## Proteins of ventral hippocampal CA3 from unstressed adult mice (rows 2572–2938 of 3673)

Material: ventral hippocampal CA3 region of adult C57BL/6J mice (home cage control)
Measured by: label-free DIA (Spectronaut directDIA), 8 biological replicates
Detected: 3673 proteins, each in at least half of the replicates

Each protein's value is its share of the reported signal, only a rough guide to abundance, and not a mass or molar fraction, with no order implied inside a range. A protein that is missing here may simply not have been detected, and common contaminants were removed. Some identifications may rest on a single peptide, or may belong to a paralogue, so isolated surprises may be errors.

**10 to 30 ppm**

| gene | name |
| --- | --- |
| Aamdc | Mth938 domain-containing protein |
| Abcb7 | Iron-sulfur clusters transporter ABCB7, mitochondrial |
| Abcb8 | Mitochondrial potassium channel ATP-binding subunit |
| Abcd3 | ATP-binding cassette sub-family D member 3 |
| Abhd17b | Alpha/beta hydrolase domain-containing protein 17B |
| Abl2 | Tyrosine-protein kinase ABL2 |
| Acadsb | Short/branched chain specific acyl-CoA dehydrogenase, mitochondrial |
| Acot1 | Acyl-coenzyme A thioesterase 1 |
| Acox1 | Peroxisomal acyl-coenzyme A oxidase 1 |
| Actl6b | Actin-like protein 6B |
| Acyp2 | Acylphosphatase-2 |
| Adck1 | AarF domain-containing protein kinase 1 |
| Adcy1 | Adenylate cyclase type 1 |
| Ado | 2-aminoethanethiol dioxygenase |
| Adpgk | ADP-dependent glucokinase |
| Ago2 | Protein argonaute-2 |
| Aida | Axin interactor, dorsalization-associated protein |
| Akt1 | RAC-alpha serine/threonine-protein kinase |
| Ank1 | Ankyrin-1 |
| Ankfy1 | Rabankyrin-5 |
| Ankrd28 | Serine/threonine-protein phosphatase 6 regulatory ankyrin repeat subunit A |
| Apba1 | Amyloid-beta A4 precursor protein-binding family A member 1 |
| Appl2 | DCC-interacting protein 13-beta |
| Arhgap21 | Rho GTPase-activating protein 21 |
| Arhgap26 | Rho GTPase-activating protein 26 |
| Arhgap32 | Rho GTPase-activating protein 32 |
| Arhgap5 | Rho GTPase-activating protein 5 |
| Arhgef12 | Rho guanine nucleotide exchange factor 12 |
| Arih1 | E3 ubiquitin-protein ligase ARIH1 |
| Arl15 | ADP-ribosylation factor-like protein 15 |
| Arl2 | ADP-ribosylation factor-like protein 2 |
| Armc1 | Armadillo repeat-containing protein 1 |
| Armc6 | Armadillo repeat-containing protein 6 |
| Asap1 | Arf-GAP with SH3 domain, ANK repeat and PH domain-containing protein 1 |
| Asphd1 | Aspartate beta-hydroxylase domain-containing protein 1 |
| Atg5 | Autophagy protein 5 |
| Atp13a1 | Endoplasmic reticulum transmembrane helix translocase |
| Atp6ap1 | V-type proton ATPase subunit S1 |
| Atp6ap2 | Renin receptor |
| Atrn | Attractin |
| Banf1 | Barrier-to-autointegration factor |
| Bcap31 | B-cell receptor-associated protein 31 |
| Bcl2l1 | Bcl-2-like protein 1 |
| Bcr | Breakpoint cluster region protein |
| Bcs1l | Mitochondrial chaperone BCS1 |
| Bid | BH3-interacting domain death agonist |
| Birc6 | Dual E2 ubiquitin-conjugating enzyme/E3 ubiquitin-protein ligase BIRC6 |
| Blvrb | Flavin reductase (NADPH) |
| Bpgm | Bisphosphoglycerate mutase |
| Brinp1 | BMP/retinoic acid-inducible neural-specific protein 1 |
| Btbd17 | BTB/POZ domain-containing protein 17 |
| Btf3 | Transcription factor BTF3 |
| Ca14 | Carbonic anhydrase 14 |
| Cacna1a | Voltage-dependent P/Q-type calcium channel subunit alpha-1A |
| Cacna1b | Voltage-dependent N-type calcium channel subunit alpha-1B |
| Cacna2d2 | Voltage-dependent calcium channel subunit alpha-2/delta-2 |
| Cacng3 | Voltage-dependent calcium channel gamma-3 subunit |
| Camk1 | Calcium/calmodulin-dependent protein kinase type 1 |
| Camsap2 | Calmodulin-regulated spectrin-associated protein 2 |
| Carhsp1 | Calcium-regulated heat stable protein 1 |
| Cbarp | Voltage-dependent calcium channel beta subunit-associated regulatory protein |
| Ccar1 | Cell division cycle and apoptosis regulator protein 1 |
| Ccdc127 | Coiled-coil domain-containing protein 127 |
| Ccdc92 | Coiled-coil domain-containing protein 92 |
| Cdc42bpa | Serine/threonine-protein kinase MRCK alpha |
| Cdv3 | Protein CDV3 |
| Cfap36 | Cilia- and flagella-associated protein 36 |
| Chgb | Secretogranin-1 |
| Chid1 | Chitinase domain-containing protein 1 |
| Chm | Rab proteins geranylgeranyltransferase component A 1 |
| Clpb | Mitochondrial disaggregase |
| Cluh | Clustered mitochondria protein homolog |
| Clvs2 | Clavesin-2 |
| Cnih2 | Protein cornichon homolog 2 |
| Cnnm2 | Metal transporter CNNM2 |
| Copg2 | Coatomer subunit gamma-2 |
| Coq7 | NADPH-dependent 3-demethoxyubiquinone 3-hydroxylase, mitochondrial |
| Cpox | Oxygen-dependent coproporphyrinogen-III oxidase, mitochondrial |
| Cryzl2 | Quinone oxidoreductase-like protein 2 |
| Cstb | Cystatin-B |
| Ctbp2 | C-terminal-binding protein 2 |
| Ctnnbl1 | Beta-catenin-like protein 1 |
| Ctps1 | CTP synthase 1 |
| Ctps2 | CTP synthase 2 |
| Cul4a | Cullin-4A |
| Cx3cl1 | Fractalkine |
| Cyp51a1 | Lanosterol 14-alpha demethylase |
| Daam2 | Disheveled-associated activator of morphogenesis 2 |
| Dagla | Diacylglycerol lipase-alpha |
| Dcun1d3 | DCN1-like protein 3 |
| Ddhd2 | Triacylglycerol hydrolase DDHD2 |
| Ddx19a | ATP-dependent RNA helicase DDX19A |
| Ddx42 | ATP-dependent RNA helicase DDX42 |
| Dguok | Deoxyguanosine kinase, mitochondrial |
| Dhrs7b | Dehydrogenase/reductase SDR family member 7B |
| Dhx30 | ATP-dependent RNA helicase DHX30 |
| Dip2b | Disco-interacting protein 2 homolog B |
| Dis3l2 | DIS3-like exonuclease 2 |
| Dmd | Dystrophin |
| Dnajc16 | DnaJ homolog subfamily C member 16 |
| Dnal1 | Dynein axonemal light chain 1 |
| Ecpas | Proteasome adapter and scaffold protein ECM29 |
| Eef1e1 | Eukaryotic translation elongation factor 1 epsilon-1 |
| Eif2b2 | Translation initiation factor eIF2B subunit beta |
| Eif2b4 | Translation initiation factor eIF2B subunit delta |
| Eif2b5 | Translation initiation factor eIF2B subunit epsilon |
| Eif3g | Eukaryotic translation initiation factor 3 subunit G |
| Elmo1 | Engulfment and cell motility protein 1 |
| Emc3 | ER membrane protein complex subunit 3 |
| Emc7 | Endoplasmic reticulum membrane protein complex subunit 7 |
| Eml1 | Echinoderm microtubule-associated protein-like 1 |
| Enah | Protein enabled homolog |
| Ephb2 | Ephrin type-B receptor 2 |
| Erh | Enhancer of rudimentary homolog |
| Ero1a | ERO1-like protein alpha |
| Esyt2 | Extended synaptotagmin-2 |
| F3 | Tissue factor |
| Fam131b | Protein FAM131B |
| Fam91a1 | Protein FAM91A1 |
| Fbxo21 | F-box only protein 21 |
| Fbxo7 | F-box only protein 7 |
| Fdps | Farnesyl pyrophosphate synthase |
| Fdxr | NADPH:adrenodoxin oxidoreductase, mitochondrial |
| Fgf1 | Fibroblast growth factor 1 |
| Fgg | Fibrinogen gamma chain |
| Fhl2 | Four and a half LIM domains protein 2 |
| Fmn2 | Formin-2 |
| Fmnl2 | Formin-like protein 2 |
| Fnbp1 | Formin-binding protein 1 |
| Fsd1l | FSD1-like protein |
| Fxr1 | RNA-binding protein FXR1 |
| G6pc3 | Glucose-6-phosphatase 3 |
| Gabrb1 | Gamma-aminobutyric acid receptor subunit beta-1 |
| Gabrb2 | Gamma-aminobutyric acid receptor subunit beta-2 |
| Galnt17 | Polypeptide N-acetylgalactosaminyltransferase 17 |
| Gatm | Glycine amidinotransferase, mitochondrial |
| Gba2 | Non-lysosomal glucosylceramidase |
| Gbe1 | 1,4-alpha-glucan-branching enzyme |
| Get4 | Golgi to ER traffic protein 4 homolog |
| Gfod1 | Glucose-fructose oxidoreductase domain-containing protein 1 |
| Gfus | GDP-L-fucose synthase |
| Gid8 | Glucose-induced degradation protein 8 homolog |
| Gjc3 | Gap junction gamma-3 protein |
| Gldc | Glycine dehydrogenase (decarboxylating), mitochondrial |
| Golga7 | Golgin subfamily A member 7 |
| Gpc4 | Glypican-4 |
| Gsdme | Gasdermin-E |
| Gstk1 | Glutathione S-transferase kappa 1 |
| Habp4 | Intracellular hyaluronan-binding protein 4 |
| Haghl | Hydroxyacylglutathione hydrolase-like protein |
| Hdac6 | Protein deacetylase HDAC6 |
| Hddc2 | 5'-deoxynucleotidase HDDC2 |
| Hexa | Beta-hexosaminidase subunit alpha |
| Hpx | Hemopexin |
| Hsdl2 | Hydroxysteroid dehydrogenase-like protein 2 |
| Hspbp1 | Hsp70-binding protein 1 |
| Iba57 | Iron-sulfur cluster assembly factor IBA57, mitochondrial |
| Igbp1 | Immunoglobulin-binding protein 1 |
| Iglon5 | IgLON family member 5 |
| Ipo11 | Importin-11 |
| Isoc1 | Isochorismatase domain-containing protein 1 |
| Kcna4 | Potassium voltage-gated channel subfamily A member 4 |
| Kcnj6 | G protein-activated inward rectifier potassium channel 2 |
| Kifbp | KIF-binding protein |
| Kpna4 | Importin subunit alpha-3 |
| Kyat1 | Kynurenine--oxoglutarate transaminase 1 |
| Lamtor3 | Ragulator complex protein LAMTOR3 |
| Lars2 | Probable leucine--tRNA ligase, mitochondrial |
| Lgi2 | Leucine-rich repeat LGI family member 2 |
| Lgmn | Legumain |
| Lman1 | Protein ERGIC-53 |
| Lnpep | Leucyl-cystinyl aminopeptidase |
| Lpcat1 | Lysophosphatidylcholine acyltransferase 1 |
| Lpcat4 | Lysophospholipid acyltransferase LPCAT4 |
| Lpgat1 | Acyl-CoA:lysophosphatidylglycerol acyltransferase 1 |
| Lsm2 | U6 snRNA-associated Sm-like protein LSm2 |
| Lyrm4 | LYR motif-containing protein 4 |
| Lysmd1 | LysM and putative peptidoglycan-binding domain-containing protein 1 |
| Lysmd2 | LysM and putative peptidoglycan-binding domain-containing protein 2 |
| Macrod2 | ADP-ribose glycohydrolase MACROD2 |
| Magi2 | Membrane-associated guanylate kinase, WW and PDZ domain-containing protein 2 |
| Map2k6 | Dual specificity mitogen-activated protein kinase kinase 6 |
| Mapk8 | Mitogen-activated protein kinase 8 |
| Mast1 | Microtubule-associated serine/threonine-protein kinase 1 |
| Mast3 | Microtubule-associated serine/threonine-protein kinase 3 |
| Matk | Megakaryocyte-associated tyrosine-protein kinase |
| Mcam | Cell surface glycoprotein MUC18 |
| Metap1 | Methionine aminopeptidase 1 |
| Metap2 | Methionine aminopeptidase 2 |
| Miga2 | Mitoguardin 2 |
| Minpp1 | Multiple inositol polyphosphate phosphatase 1 |
| Mix23 | Protein MIX23 |
| Mlst8 | Target of rapamycin complex subunit LST8 |
| Mogs | Mannosyl-oligosaccharide glucosidase |
| Mri1 | Methylthioribose-1-phosphate isomerase |
| Mrpl16 | Large ribosomal subunit protein uL16m |
| Mrpl18 | Large ribosomal subunit protein uL18m |
| Mrpl23 | Large ribosomal subunit protein uL23m |
| Mrps2 | Small ribosomal subunit protein uS2m |
| Mrps22 | Small ribosomal subunit protein mS22 |
| Mrps5 | Small ribosomal subunit protein uS5m |
| Mrps7 | Small ribosomal subunit protein uS7m |
| Mrps9 | Small ribosomal subunit protein uS9m |
| Msra | Mitochondrial peptide methionine sulfoxide reductase |
| Myg1 | MYG1 exonuclease |
| Ndel1 | Nuclear distribution protein nudE-like 1 |
| Nenf | Neudesin |
| Nlgn1 | Neuroligin-1 |
| Nlrx1 | NLR family member X1 |
| Nop58 | Nucleolar protein 58 |
| Nrbp1 | Nuclear receptor-binding protein |
| Nrdc | Nardilysin |
| Nrp2 | Neuropilin-2 |
| Nucb2 | Nucleobindin-2 |
| Nudt16 | U8 snoRNA-decapping enzyme |
| Nup54 | Nuclear pore complex protein Nup54 |
| Osbpl2 | Oxysterol-binding protein-related protein 2 |
| Osbpl8 | Oxysterol-binding protein-related protein 8 |
| Ostf1 | Osteoclast-stimulating factor 1 |
| Pam | Peptidyl-glycine alpha-amidating monooxygenase |
| Pank4 | 4'-phosphopantetheine phosphatase |
| Pbdc1 | Protein PBDC1 |
| Pcsk2 | Neuroendocrine convertase 2 |
| Pde12 | 2',5'-phosphodiesterase 12 |
| Pex11b | Peroxisomal membrane protein 11B |
| Pgs1 | CDP-diacylglycerol--glycerol-3-phosphate 3-phosphatidyltransferase, mitochondrial |
| Phaf1 | Phagosome assembly factor 1 |
| Phkb | Phosphorylase b kinase regulatory subunit beta |
| Pigs | GPI-anchor transamidase component PIGS |
| Pik3r2 | Phosphatidylinositol 3-kinase regulatory subunit beta |
| Pip4p1 | Type 1 phosphatidylinositol 4,5-bisphosphate 4-phosphatase |
| Plin3 | Perilipin-3 |
| Pnpt1 | Polyribonucleotide nucleotidyltransferase 1, mitochondrial |
| Pomgnt2 | Protein O-linked-mannose beta-1,4-N-acetylglucosaminyltransferase 2 |
| Ppih | Peptidyl-prolyl cis-trans isomerase H |
| Ppp1r14a | Protein phosphatase 1 regulatory subunit 14A |
| Ppp1r1b | Protein phosphatase 1 regulatory subunit 1B |
| Ppp1r21 | Protein phosphatase 1 regulatory subunit 21 |
| Ppp2r2d | Serine/threonine-protein phosphatase 2A 55 kDa regulatory subunit B delta isoform |
| Ppp6r3 | Serine/threonine-protein phosphatase 6 regulatory subunit 3 |
| Prickle2 | Prickle-like protein 2 |
| Prkaa2 | 5'-AMP-activated protein kinase catalytic subunit alpha-2 |
| Prkab2 | 5'-AMP-activated protein kinase subunit beta-2 |
| Prkag2 | 5'-AMP-activated protein kinase subunit gamma-2 |
| Prmt8 | Protein arginine N-methyltransferase 8 |
| Prx | Periaxin |
| Psme2 | Proteasome activator complex subunit 2 |
| Psmf1 | Proteasome inhibitor PI31 subunit |
| Ptges2 | Prostaglandin E synthase 2 |
| Ptp4a2 | Protein tyrosine phosphatase type IVA 2 |
| Ptpra | Receptor-type tyrosine-protein phosphatase alpha |
| Ptrh2 | Peptidyl-tRNA hydrolase 2, mitochondrial |
| Q9D9H8 | Mitochondrial protein C2orf69 homolog |
| Rab24 | Ras-related protein Rab-24 |
| Rab27b | Ras-related protein Rab-27B |
| Rab30 | Ras-related protein Rab-30 |
| Rab31 | Ras-related protein Rab-31 |
| Rab3ip | Rab-3A-interacting protein |
| Rab9b | Ras-related protein Rab-9B |
| Rad23a | UV excision repair protein RAD23 homolog A |
| Ralb | Ras-related protein Ral-B |
| Ralgapa1 | Ral GTPase-activating protein subunit alpha-1 |
| Rap2c | Ras-related protein Rap-2c |
| Rbm25 | RNA-binding protein 25 |
| Rbm3 | RNA-binding protein 3 |
| Rcc1 | Regulator of chromosome condensation |
| Rcc2 | Protein RCC2 |
| Rdh11 | Retinol dehydrogenase 11 |
| Retreg2 | Reticulophagy regulator 2 |
| Rhot2 | Mitochondrial Rho GTPase 2 |
| Rnf11 | RING finger protein 11 |
| Rnf126 | E3 ubiquitin-protein ligase RNF126 |
| Rnf214 | RING finger protein 214 |
| RO60 | RNA-binding protein Ro60 |
| Rp2 | Protein XRP2 |
| Rpl22l1 | Ribosomal protein eL22-like 1 |
| Rpl29 | Large ribosomal subunit protein eL29 |
| Rps27a | Ubiquitin-ribosomal protein eS31 fusion protein |
| Rras | Ras-related protein R-Ras |
| Rtn4rl2 | Reticulon-4 receptor-like 2 |
| Rundc3a | RUN domain-containing protein 3A |
| Safb | Scaffold attachment factor B1 |
| Sars2 | Serine--tRNA ligase, mitochondrial |
| Scarb2 | Lysosome membrane protein 2 |
| Scg3 | Secretogranin-3 |
| Sec23ip | SEC23-interacting protein |
| Sec61a1 | Protein transport protein Sec61 subunit alpha isoform 1 |
| Seh1l | Nucleoporin SEH1 |
| Selenoo | Protein adenylyltransferase SelO, mitochondrial |
| Serinc5 | Serine incorporator 5 |
| Sestd1 | SEC14 domain and spectrin repeat-containing protein 1 |
| Sh2b1 | SH2B adapter protein 1 |
| Sh2d5 | SH2 domain-containing protein 5 |
| Shmt2 | Serine hydroxymethyltransferase, mitochondrial |
| Sipa1l1 | Signal-induced proliferation-associated 1-like protein 1 |
| Sirt5 | NAD-dependent protein deacylase sirtuin-5, mitochondrial |
| Skt | Sickle tail protein |
| Slc12a9 | Solute carrier family 12 member 9 |
| Slc1a1 | Excitatory amino acid transporter 3 |
| Slc25a20 | Mitochondrial carnitine/acylcarnitine carrier protein |
| Slc30a9 | Proton-coupled zinc antiporter SLC30A9, mitochondrial |
| Slc39a12 | Zinc transporter ZIP12 |
| Slirp | SRA stem-loop-interacting RNA-binding protein, mitochondrial |
| Smu1 | WD40 repeat-containing protein SMU1 |
| Snf8 | Vacuolar-sorting protein SNF8 |
| Sorcs2 | VPS10 domain-containing receptor SorCS2 |
| Sqstm1 | Sequestosome-1 |
| Srp14 | Signal recognition particle 14 kDa protein |
| Srprb | Signal recognition particle receptor subunit beta |
| Srsf4 | Serine/arginine-rich splicing factor 4 |
| Srsf5 | Serine/arginine-rich splicing factor 5 |
| Stk24 | Serine/threonine-protein kinase 24 |
| Stk38l | Serine/threonine-protein kinase 38-like |
| Stx16 | Syntaxin-16 |
| Stxbp6 | Syntaxin-binding protein 6 |
| Supv3l1 | ATP-dependent RNA helicase SUPV3L1, mitochondrial |
| Syne1 | Nesprin-1 |
| Synrg | Synergin gamma |
| Syt17 | Synaptotagmin-17 |
| Taco1 | Translational activator of cytochrome c oxidase 1 |
| Tango2 | Transport and Golgi organization 2 homolog |
| Taok1 | Serine/threonine-protein kinase TAO1 |
| Taok2 | Serine/threonine-protein kinase TAO2 |
| Tbc1d13 | TBC1 domain family member 13 |
| Tbca | Tubulin-specific chaperone A |
| Tbcd | Tubulin-specific chaperone D |
| Tbcel | Tubulin-specific chaperone cofactor E-like protein |
| Tenm4 | Teneurin-4 |
| Tgm2 | Protein-glutamine gamma-glutamyltransferase 2 |
| Thbs4 | Thrombospondin-4 |
| Thrap3 | Thyroid hormone receptor-associated protein 3 |
| Tjp1 | Tight junction protein 1 |
| Tjp2 | Tight junction protein 2 |
| Tmod1 | Tropomodulin-1 |
| Tmx3 | Protein disulfide-isomerase TMX3 |
| Traf3 | TNF receptor-associated factor 3 |
| Trappc11 | Trafficking protein particle complex subunit 11 |
| Tsc1 | Hamartin |
| Tstd3 | Thiosulfate sulfurtransferase/rhodanese-like domain-containing protein 3 |
| Ttc19 | Tetratricopeptide repeat protein 19, mitochondrial |
| Ttc39c | Tetratricopeptide repeat protein 39C |
| Uap1l1 | UDP-N-acetylhexosamine pyrophosphorylase-like protein 1 |
| Ube2d1 | Ubiquitin-conjugating enzyme E2 D1 |
| Ube2v1 | Ubiquitin-conjugating enzyme E2 variant 1 |
| Ube4b | Ubiquitin conjugation factor E4 B |
| Ubqln4 | Ubiquilin-4 |
| Ubxn1 | UBX domain-containing protein 1 |
| Uchl3 | Ubiquitin carboxyl-terminal hydrolase isozyme L3 |
| Unc5a | Netrin receptor UNC5A |
| Usp11 | Ubiquitin carboxyl-terminal hydrolase 11 |
| Usp15 | Ubiquitin carboxyl-terminal hydrolase 15 |
| Usp19 | Ubiquitin carboxyl-terminal hydrolase 19 |
| Usp47 | Ubiquitin carboxyl-terminal hydrolase 47 |
| Vamp4 | Vesicle-associated membrane protein 4 |
| Vps11 | Vacuolar protein sorting-associated protein 11 homolog |
| Vps36 | Vacuolar protein-sorting-associated protein 36 |
| Vta1 | Vacuolar protein sorting-associated protein VTA1 homolog |
| Washc5 | WASH complex subunit 5 |
| Wdr26 | WD repeat-containing protein 26 |
| Wdr41 | WD repeat-containing protein 41 |
| Wfs1 | Wolframin |
| Xpnpep3 | Xaa-Pro aminopeptidase 3 |
| Xpo5 | Exportin-5 |
| Yif1b | Protein YIF1B |
| Yjefn3 | YjeF N-terminal domain-containing protein 3 |
| Zer1 | Protein zer-1 homolog |
| Zwint | Outer kinetochore KNL1 complex subunit ZWINT |